Title: Vibrio parahaemolyticus atpD – ATP synthase subunit beta

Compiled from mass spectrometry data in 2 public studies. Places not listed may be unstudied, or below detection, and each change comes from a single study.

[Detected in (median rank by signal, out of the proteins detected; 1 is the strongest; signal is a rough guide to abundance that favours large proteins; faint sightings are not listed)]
cultured cells — #15 of 2200 (1 study)
biofilm — #32 of 1600 (1 study)

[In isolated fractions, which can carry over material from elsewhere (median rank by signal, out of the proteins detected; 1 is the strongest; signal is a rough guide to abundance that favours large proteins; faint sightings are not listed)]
cultured cells, culture medium — #200 of 790 (1 study)